P0622F03.43-1 (Xyloglucan endotransglucosylase/hydrolase) in Oryza sativa [A3BF01]

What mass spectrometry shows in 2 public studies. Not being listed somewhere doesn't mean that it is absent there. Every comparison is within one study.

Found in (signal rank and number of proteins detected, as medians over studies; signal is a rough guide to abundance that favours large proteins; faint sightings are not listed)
- seed: no. 3000 of 6000 (1 study)
- leaf: no. 3800 of 7500 (1 study)

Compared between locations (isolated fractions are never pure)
- seed vs leaf [Oryza sativa]: 3.4x higher (n=3)